Title: At4g13160 (At4g13160), Arabidopsis thaliana

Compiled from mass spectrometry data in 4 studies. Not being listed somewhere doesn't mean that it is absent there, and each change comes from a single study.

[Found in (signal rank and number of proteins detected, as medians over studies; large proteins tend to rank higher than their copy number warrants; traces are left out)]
seed — no. 3200 of 7800 (1 study)

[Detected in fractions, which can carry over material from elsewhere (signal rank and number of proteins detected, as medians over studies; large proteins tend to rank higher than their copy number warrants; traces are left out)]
seed, polysomes — no. 1600 of 5300 (1 study)

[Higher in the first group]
seeds of Arabidopsis thaliana accession Cvi-0 vs seeds of Arabidopsis thaliana accession Col-0; Cvi-0 vs Col-0, imbibed seeds, monosomal fraction: 2.4x (n=3)

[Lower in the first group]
seeds of Arabidopsis thaliana accession Col-0; imbibed (48 h) vs freshly harvested seeds, polysomal fraction: 7.2x (n=3)
Arabidopsis thaliana plants; nitrogen starvation vs control with nitrogen, in atg8 nine-gene mutant: quantified only in atg8 control (n=4)

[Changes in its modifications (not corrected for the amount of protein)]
K160 ubiquitination (K-ε-GG) (AT4G13160): 10-day-old Arabidopsis thaliana seedlings; dexamethasone (10 µM, 6 h, VND7 induction) vs mock, in VND7-VP16-GR line: 2.1x lower (n=4)